Cadherin-6 (CDH6) in Sus scrofa

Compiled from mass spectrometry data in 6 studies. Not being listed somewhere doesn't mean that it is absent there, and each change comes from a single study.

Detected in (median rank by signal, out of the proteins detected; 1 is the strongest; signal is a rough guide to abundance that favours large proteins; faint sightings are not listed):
• granulosa cells — #410 of 3100 (1 study)
• anterior pituitary cells — #930 of 6400 (1 study)
• blood plasma — #490 of 1000 (1 study)
• cerebrospinal fluid — #460 of 740 (1 study)
• caudate nucleus — #3300 of 5100 (1 study)
• lung — #4200 of 6100 (1 study)
• pancreatic ductal organoids — #5700 of 8300 (1 study)